# Mus musculus Casp2 Caspase-2

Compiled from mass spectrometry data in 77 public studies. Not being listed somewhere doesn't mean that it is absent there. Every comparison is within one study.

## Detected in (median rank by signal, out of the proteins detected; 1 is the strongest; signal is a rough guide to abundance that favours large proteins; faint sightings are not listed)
  spermatocytes [rank 1800 of 7000 (1 study)]
  MutuDC cells [rank 1900 of 6400 (1 study)]
  spermatogonia [rank 2200 of 7300 (1 study)]
  B cells [rank 2500 of 6800 (2 studies, 1700 to 3300)]
  Th2 cells [rank 2600 of 7200 (2 studies)]
  E0771 cells [rank 2400 of 6000 (1 study)]
  bone marrow pro/pre-B cells [rank 2100 of 4200 (1 study)]
  preMegE bone marrow progenitors [rank 2200 of 4200 (1 study)]
  pancreatic epithelial cells [rank 2400 of 5400 (1 study)]
  blood progenitor cells [rank 3100 of 8300 (1 study)]
  Ba/F3 cells [rank 2700 of 5300 (2 studies, 2000 to 3300)]
  thymus [rank 3300 of 7800 (3 studies, 1500 to 3800)]
  AML cells [rank 2800 of 5600 (1 study)]
  jejunum [rank 3300 of 7600 (2 studies, 3200 to 3500)]
  fetal liver HSPCs [rank 2200 of 3300 (1 study)]
  colon [rank 3500 of 8200 (2 studies, 2200 to 4900)]
  cytotoxic T cells [rank 3300 of 6600 (1 study)]
  B16-F10 cells [rank 3600 of 7400 (1 study)]
  T cells [rank 3500 of 6800 (2 studies, 2600 to 4300)]
  spleen B cells [rank 3300 of 5900 (2 studies, 2900 to 3700)]
  somites [rank 3700 of 7500 (1 study)]
  anterior presomitic mesoderm [rank 3800 of 7500 (1 study)]
  CD4+ T cells [rank 3500 of 6600 (6 studies, 2600 to 4500)]
  lymph node T cells [rank 3600 of 7000 (1 study)]
  marginal zone B cells [rank 3100 of 4900 (1 study)]
  splenic marginal zone B cells [rank 3100 of 4900 (1 study)]
  activated B cells [rank 3900 of 7800 (2 studies, 3300 to 4600)]
  bone marrow inflammatory monocytes [rank 3800 of 6700 (1 study)]
  lung adenocarcinoma cells [rank 3500 of 5500 (1 study)]
  posterior presomitic mesoderm [rank 4100 of 7400 (1 study)]
  CD8+ T cells [rank 4000 of 6900 (8 studies, middle half 3500 to 4400)]
  forearm bone [rank 3900 of 6400 (1 study)]
  round spermatids [rank 3500 of 5200 (1 study)]
  pelvis [rank 3800 of 6100 (1 study)]
  embryo head [rank 4200 of 7400 (1 study)]
  ML-1 cells [rank 4200 of 7100 (1 study)]
  embryonic cerebral cortex [rank 3700 of 5300 (1 study)]
  mIMCD3 cells [rank 3800 of 5400 (1 study)]
  spinal cord macrophages [rank 4700 of 8400 (1 study)]
  femur [rank 4000 of 6200 (1 study)]
  pancreatic islets [rank 4000 of 5900 (1 study)]
  Th17 cells [rank 4200 of 6000 (1 study)]
  kidney [rank 4700 of 7500 (2 studies, 3700 to 5700)]
  peritoneal macrophages [rank 4500 of 6800 (1 study)]
  testis [rank 5200 of 8900 (2 studies, 3800 to 6600)]
  hematopoietic progenitor cells [rank 4500 of 6600 (1 study)]
  ovary [rank 5100 of 7900 (1 study)]
  microglia [rank 5300 of 8300 (2 studies, 4400 to 6200)]
  embryonic stem cells [rank 4900 of 7200 (1 study)]
  embryonic fibroblasts [rank 5400 of 8300 (2 studies, 4800 to 6000)]
  spleen [rank 5400 of 8300 (5 studies, 3900 to 6200)]
  IMG microglial cells [rank 5600 of 8300 (1 study)]

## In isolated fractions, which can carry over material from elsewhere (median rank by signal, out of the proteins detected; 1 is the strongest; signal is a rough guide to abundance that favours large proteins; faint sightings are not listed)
  bone marrow, cytoplasm [rank 1900 of 7300 (1 study)]

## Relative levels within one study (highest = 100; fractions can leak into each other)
  thymus 100, spleen 19

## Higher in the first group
  120 h vs 0 h — mouse embryonic stem cell-derived gastruloids — quantified only in 120 h (n=3)
  tirapazamine-resistant subline (kept in 5 µM tirapazamine) vs parental line — mouse MH22a hepatoma cells — 1.3x (n=3)
  round spermatids vs late diplotene spermatocytes — sorted male germ cells from mouse testis — 9.3x (n=3)

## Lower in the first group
  Myc knockout vs control — splenic follicular B cells from mice, sorted and activated in culture with anti-IgM and IL-4 for 24 h — 1.7x (n=3)
  activated vs naive — primary B cells from mouse lymph nodes — 1.5x (n=3)
  Compound 27 Elovl1 inhibitor (5 days) vs vehicle — cytoplasmic fraction of bone marrow cells from INR leukemic mice co-cultured with bone marrow endothelial cells — 1.7x (n=3)
  CD3/CD28 activation for 24 h vs non-stimulated, empty vector — primary CD4+ T cells from mice transduced with an empty vector — 1.8x (n=4)
  CD3/CD28 activation for 48 h vs non-stimulated, empty vector — primary CD4+ T cells from mice transduced with an empty vector — 2.2x (n=4)
  6-AN/Cys@ZIF-8 (24 h) vs untreated — mouse Hepa1-6 hepatoma cells — 2.2x (n=4)
  LPS (24 h) vs untreated, in Kdm5b knockout cells — immortalized adult-derived mouse microglial (IMG) cells — 1.5x (n=3)
  Mycobacterium tuberculosis infection (MOI 5, 24 h) vs uninfected — J774.2 mouse macrophage cells — 2.1x (n=3)
  4 weeks vs 1 week of age — kidney of C57BL/6J mice — quantified only in 1 week (n=10)
  4F mini-oocytes (day 21) vs in vivo fully grown oocytes — oocyte-like cells (mini-oocytes) induced in culture from mouse embryonic stem cells vs fully grown oocytes collected from ovaries of mice — 2.1x (n=3)
  postnatal day 5 vs day 2 — oocytes isolated from mouse ovaries — 2.9x (n=6)
  early pachytene vs zygotene spermatocytes — sorted male germ cells from mouse testis — 3.4x (n=3)
  4 weeks vs 1 week of age — spleen of C57BL/6J mice — 1.5x (n=10)
  fluvastatin pre-treatment vs none, both LPS + IL-4 in cholesterol-free medium — splenic B cells from adult C57BL/6J mice — 1.7x (n=4)

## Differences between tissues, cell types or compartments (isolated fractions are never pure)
  thymus vs spleen — Mus musculus — 3.9x higher (n=3)